Saccharomyces cerevisiae EDC1 Enhancer of mRNA-decapping protein 1 [P53080]

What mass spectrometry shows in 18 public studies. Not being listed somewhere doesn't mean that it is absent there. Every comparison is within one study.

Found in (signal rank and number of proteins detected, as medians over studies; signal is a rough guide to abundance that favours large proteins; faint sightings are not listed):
  cultured cells	#1900 of 4000 (9 studies, middle half 1700 to 2600)

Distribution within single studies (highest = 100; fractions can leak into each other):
  fractions of cultured cells: 100 kDa filter retentate 100

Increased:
  ubc4 deletion vs wild type, in exponentially growing Saccharomyces cerevisiae W303 cells in YEPD medium at 25 °C: 1.6× (n=3)

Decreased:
  2 h recovery vs YPE growth, wild type, in Saccharomyces cerevisiae cells: 1.9× (n=3)
  2 ug/ml tunicamycin (3 h) vs untreated, in whole-cell homogenate of Saccharomyces cerevisiae (strain SSY122) cells grown in SCD medium: quantified only in untreated (n=3)

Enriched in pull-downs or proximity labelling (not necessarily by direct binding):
  FLAG-tagged Jlp2 pull-down vs HA-tagged Jlp2 control, in anti-FLAG pull-downs from Saccharomyces cerevisiae cells: 21× (n=4)

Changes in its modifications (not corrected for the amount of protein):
  S117 phosphorylation (P53080): rim15 deletion vs wild type, both treated with rapamycin for 1 h, in Saccharomyces cerevisiae cells grown in synthetic dextrose complete medium: 4.4× lower (n=3)
  S117 phosphorylation (P53080): rapamycin for 1 h vs untreated, in npr1 deletion cells, in Saccharomyces cerevisiae cells grown in synthetic dextrose complete medium: 1.9× higher (n=3)
  S130 phosphorylation (P53080): nitrogen starvation vs exponential growth, wild type, in Saccharomyces cerevisiae wild-type cells grown in synthetic dextrose complete medium: 2.4× lower (n=6)
  S82 phosphorylation (P53080): 8 days of starvation vs exponential growth, both untreated, in Saccharomyces cerevisiae cells grown in SD medium: 4.5× higher (n=3)
  S82 phosphorylation (P53080): starvation vs exponential growth, in Saccharomyces cerevisiae BY4741 cells: 6.4× lower (n=2)
  S85 phosphorylation (P53080): 8 days of starvation vs exponential growth, both untreated, in Saccharomyces cerevisiae cells grown in SD medium: quantified only in day 8 untreated (n=3)
  S86 phosphorylation (P53080): starvation vs exponential growth, in Saccharomyces cerevisiae BY4741 cells: 14× lower (n=2)